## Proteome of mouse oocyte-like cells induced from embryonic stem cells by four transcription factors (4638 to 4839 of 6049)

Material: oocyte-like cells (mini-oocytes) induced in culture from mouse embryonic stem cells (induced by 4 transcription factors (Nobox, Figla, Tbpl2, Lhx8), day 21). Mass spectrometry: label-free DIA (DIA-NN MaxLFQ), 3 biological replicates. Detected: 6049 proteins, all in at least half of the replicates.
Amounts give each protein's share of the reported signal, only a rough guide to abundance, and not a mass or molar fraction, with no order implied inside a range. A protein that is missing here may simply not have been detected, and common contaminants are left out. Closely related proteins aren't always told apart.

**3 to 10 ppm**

| Gene | Name |
| --- | --- |
| Abca3 | Phospholipid-transporting ATPase ABCA3 |
| Abcc4 | ATP-binding cassette sub-family C member 4 |
| Actr8 | Actin-related protein 8 |
| Adnp2 | Activity-dependent neuroprotector homeobox protein 2 |
| Agap3 | Arf-GAP with GTPase, ANK repeat and PH domain-containing protein 3 |
| Akap9 | A-kinase anchor protein 9 |
| Alg11 | GDP-Man:Man(3)GlcNAc(2)-PP-Dol alpha-1,2-mannosyltransferase |
| Amot | Angiomotin |
| Ap4e1 | AP-4 complex subunit epsilon-1 |
| Ap5z1 | AP-5 complex subunit zeta-1 |
| Arhgef12 | Rho guanine nucleotide exchange factor 12 |
| Asb3 | Ankyrin repeat and SOCS box protein 3 |
| Atf2 | Cyclic AMP-dependent transcription factor ATF-2 |
| Atp2b3 | Calcium-transporting ATPase |
| Atp7a | Copper-transporting ATPase 1 |
| Bcap29 | B-cell receptor-associated protein 29 |
| Birc2 | Baculoviral IAP repeat-containing protein 2 |
| Bnip3 | BCL2/adenovirus E1B 19 kDa protein-interacting protein 3 |
| Bod1l | Biorientation of chromosomes in cell division protein 1-like 1 |
| Brca2 | Breast cancer type 2 susceptibility protein homolog |
| Brd4 | Bromodomain-containing protein 4 |
| Cactin | Splicing factor Cactin |
| Cacul1 | CDK2-associated and cullin domain-containing protein 1 |
| Capns1 | Calpain small subunit 1 |
| Casp3 | Caspase-3 |
| Casp7 | Caspase-7 |
| Ccs | Copper chaperone for superoxide dismutase |
| Cebpb | CCAAT/enhancer-binding protein beta |
| Cep170b | Centrosomal protein of 170 kDa protein B |
| Cep43 | Centrosomal protein 43 |
| Cgas | Cyclic GMP-AMP synthase |
| Chd8 | Chromodomain-helicase-DNA-binding protein 8 |
| Clip2 | CAP-Gly domain-containing linker protein 2 |
| Cmc2 | COX assembly mitochondrial protein 2 homolog |
| Crlf3 | Cytokine receptor-like factor 3 |
| Csnk1a1 | Casein kinase I isoform alpha |
| Cspg5 | Chondroitin sulfate proteoglycan 5 |
| Cstf2t | Cleavage stimulation factor subunit 2 tau variant |
| Cyp51a1 | Lanosterol 14-alpha demethylase |
| Daam1 | Disheveled-associated activator of morphogenesis 1 |
| Ddx52 | Probable ATP-dependent RNA helicase DDX52 |
| Dgkq | Diacylglycerol kinase theta |
| Dhx32 | Putative pre-mRNA-splicing factor ATP-dependent RNA helicase DHX32 |
| Dnah5 | Dynein axonemal heavy chain 5 |
| Dpf3 | Zinc finger protein DPF3 |
| Dph7 | Diphthine methyltransferase |
| Dtd2 | D-aminoacyl-tRNA deacylase 2 |
| Efhd2 | EF-hand domain-containing protein D2 |
| Efnb1 | Ephrin-B1 |
| Egln1 | Egl nine homolog 1 |
| Eif3i | Eukaryotic translation initiation factor 3 subunit I |
| Ercc5 | DNA excision repair protein ERCC-5 |
| Ergic3 | Endoplasmic reticulum-Golgi intermediate compartment protein 3 |
| Exoc6b | Exocyst complex component 6B |
| Fam234a | Protein FAM234A |
| Fam83g | Protein FAM83G |
| Fat2 | Protocadherin Fat 2 |
| Fbh1 | F-box DNA helicase 1 |
| Fbxl14 | F-box/LRR-repeat protein 14 |
| Fbxl19 | F-box/LRR-repeat protein 19 |
| Fbxl8 | F-box/LRR-repeat protein 8 |
| Fbxo42 | F-box only protein 42 |
| Fen1 | Flap endonuclease 1 |
| Fgd4 | FYVE, RhoGEF and PH domain-containing protein 4 |
| Foxj3 | Forkhead box protein J3 |
| Gab2 | GRB2-associated-binding protein 2 |
| Galnt17 | Polypeptide N-acetylgalactosaminyltransferase 17 |
| Gan | Gigaxonin |
| Gcdh | Glutaryl-CoA dehydrogenase, mitochondrial |
| Gdpgp1 | GDP-D-glucose phosphorylase 1 |
| Gja4 | Gap junction alpha-4 protein |
| Glce | D-glucuronyl C5-epimerase |
| Gmfb | Glia maturation factor beta |
| Gmip | GEM-interacting protein |
| Gorasp1 | Golgi reassembly-stacking protein 1 |
| Gosr1 | Golgi SNAP receptor complex member 1 |
| Gprc5c | G-protein coupled receptor family C group 5 member C |
| Gtf2h1 | General transcription factor IIH subunit 1 |
| Haus7 | HAUS augmin-like complex subunit 7 |
| Hpcal1 | Hippocalcin-like protein 1 |
| Hus1 | Checkpoint protein HUS1 |
| Ice2 | Little elongation complex subunit 2 |
| Immp2l | Mitochondrial inner membrane protease subunit 2 |
| Impa2 | Inositol monophosphatase 2 |
| Ints10 | Integrator complex subunit 10 |
| Ints14 | Integrator complex subunit 14 |
| Ints8 | Integrator complex subunit 8 |
| Itgav | Integrin alpha-V |
| Kash5 | Protein KASH5 |
| Kctd9 | BTB/POZ domain-containing protein KCTD9 |
| Kif21a | Kinesin-like protein KIF21A |
| Kif23 | Kinesin-like protein KIF23 |
| Kif5c | Kinesin heavy chain isoform 5C |
| Klhl26 | Kelch-like protein 26 |
| Klhl28 | Kelch-like protein 28 |
| Kti12 | Protein KTI12 homolog |
| Lamtor2 | Ragulator complex protein LAMTOR2 |
| Larp1b | La ribonucleoprotein 1B |
| Letm2 | LETM1 domain-containing protein LETM2, mitochondrial |
| Limd1 | LIM domain-containing protein 1 |
| Lrrc8d | Volume-regulated anion channel subunit LRRC8D |
| Lyst | Lysosomal-trafficking regulator |
| Malt1 | Mucosa-associated lymphoid tissue lymphoma translocation protein 1 homolog |
| Man1c1 | alpha-1,2-Mannosidase |
| Map3k15 | Mitogen-activated protein kinase kinase kinase 15 |
| Med12 | Mediator of RNA polymerase II transcription subunit 12 |
| Med27 | Mediator of RNA polymerase II transcription subunit 27 |
| Mis12 | Protein MIS12 homolog |
| Mkln1 | Muskelin |
| Morc3 | MORC family CW-type zinc finger protein 3 |
| Mov10 | RNA helicase |
| Mto1 | 5-taurinomethyluridine-[tRNA] synthase subunit MTO1, mitochondrial |
| Mzt2 | Mitotic-spindle organizing protein 2 |
| Nagpa | N-acetylglucosamine-1-phosphodiester alpha-N-acetylglucosaminidase |
| Nbeal2 | Neurobeachin-like protein 2 |
| Ndst1 | Bifunctional heparan sulfate N-deacetylase/N-sulfotransferase 1 |
| Nfkbib | NF-kappa-B inhibitor beta |
| Nfx1 | Transcriptional repressor NF-X1 |
| Niban1 | Protein Niban 1 |
| Nid1 | Nidogen-1 |
| Nt5dc2 | 5'-nucleotidase domain containing 2 |
| Nucb2 | Nucleobindin-2 |
| Nudt17 | m7GpppN-mRNA hydrolase NUDT17 |
| Numb | Protein numb homolog |
| Nup42 | Nucleoporin NUP42 |
| Osbpl3 | Oxysterol-binding protein-related protein 3 |
| P4ha1 | Prolyl 4-hydroxylase subunit alpha-1 |
| Pak1ip1 | p21-activated protein kinase-interacting protein 1 |
| Palld | Palladin |
| Papss1 | Bifunctional 3'-phosphoadenosine 5'-phosphosulfate synthase 1 |
| Pbk | Lymphokine-activated killer T-cell-originated protein kinase |
| Pcf11 | Pre-mRNA cleavage complex 2 protein Pcf11 |
| PcgF3 | Polycomb group RING finger protein 3 |
| Pecam1 | Platelet endothelial cell adhesion molecule |
| Pkn1 | Serine/threonine-protein kinase N1 |
| Pkp3 | Plakophilin-3 |
| Plekha1 | Pleckstrin homology domain-containing family A member 1 |
| Pold3 | DNA polymerase delta subunit 3 |
| Polr2j | DNA-directed RNA polymerase II subunit RPB11 |
| Polr3f | DNA-directed RNA polymerase III subunit RPC6 |
| Ppan | Suppressor of SWI4 1 homolog |
| Ppp1r10 | Serine/threonine-protein phosphatase 1 regulatory subunit 10 |
| Ppp1r13l | RelA-associated inhibitor |
| Ppp1r8 | Nuclear inhibitor of protein phosphatase 1 |
| Ppp2r3a | 3222402P14Rik protein |
| Pramel13 | PRAME like 13 |
| Prkra | Interferon-inducible double-stranded RNA-dependent protein kinase activator A |
| Prpf40b | Pre-mRNA-processing factor 40 homolog B |
| Psmc3ip | Homologous-pairing protein 2 homolog |
| Pus7 | Pseudouridylate synthase 7 homolog |
| Qrich1 | Transcriptional regulator QRICH1 |
| Ralgapa1 | Ral GTPase-activating protein subunit alpha-1 |
| Ranbp3 | Ran-binding protein 3 |
| Rc3h1 | Roquin-1 |
| Retsat | All-trans-retinol 13,14-reductase |
| Rexo1 | RNA exonuclease 1 homolog |
| Rfpl4a | Ret finger protein-like 4A |
| Rnaseh1 | Ribonuclease H1 |
| Rpp38 | Ribonuclease P protein subunit p38 |
| Rsc1a1 | Regulatory solute carrier protein family 1 member 1 |
| Rtn1 | Reticulon-1 |
| Samd4b | Protein Smaug homolog 2 |
| Scly | Selenocysteine lyase |
| Scml2 | Scm polycomb group protein like 2 |
| Scyl2 | SCY1-like protein 2 |
| Sec14l2 | SEC14-like protein 2 |
| Senp8 | Sentrin-specific protease 8 |
| Sgsm2 | Small G protein signaling modulator 2 |
| Sirt1 | NAD-dependent protein deacetylase sirtuin-1 |
| Sirt6 | NAD-dependent protein deacylase sirtuin-6 |
| Ska1 | SKA complex subunit 1 |
| Slc36a4 | Neutral amino acid uniporter 4 |
| Slc4a8 | Electroneutral sodium bicarbonate exchanger 1 |
| Slc9a6 | Sodium/hydrogen exchanger 6 |
| Snx14 | Sorting nexin-14 |
| Spen | Msx2-interacting protein |
| Sphk2 | Sphingosine kinase 2 |
| Sri | Sorcin |
| Stn1 | CST complex subunit STN1 |
| Stx4 | Syntaxin-4 |
| Stxbp1 | Syntaxin-binding protein 1 |
| Tcea3 | Transcription elongation factor A protein 3 |
| Tcl1b2 | Protein TCL1B2 |
| Tfap4 | Transcription factor AP4 |
| Tfg | Trk-fused gene |
| Tmem143 | Transmembrane protein 143 |
| Tor1b | Torsin-1B |
| Trip10 | Cdc42-interacting protein 4 |
| Trmu | Mitochondrial tRNA-specific 2-thiouridylase 1 |
| Tubgcp4 | Gamma-tubulin complex component 4 |
| Tyk2 | Non-receptor tyrosine-protein kinase TYK2 |
| Ubash3b | Ubiquitin-associated and SH3 domain-containing protein B |
| Uqcc5 | Ubiquinol-cytochrome c reductase complex assembly factor 5 |
| Utp11 | Probable U3 small nucleolar RNA-associated protein 11 |
| Uvrag | UV radiation resistance-associated protein |
| Vgll4 | Transcription cofactor vestigial-like protein 4 |
| Wdr46 | WD repeat-containing protein 46 |
| Wwc1 | Protein KIBRA |
| Wwp1 | NEDD4-like E3 ubiquitin-protein ligase WWP1 |
| Zbtb20 | Zinc finger and BTB domain-containing protein 20 |
| Zbtb44 | Zinc finger and BTB domain-containing protein 44 |
| Zfc3h1 | Zinc finger, C3H1-type containing |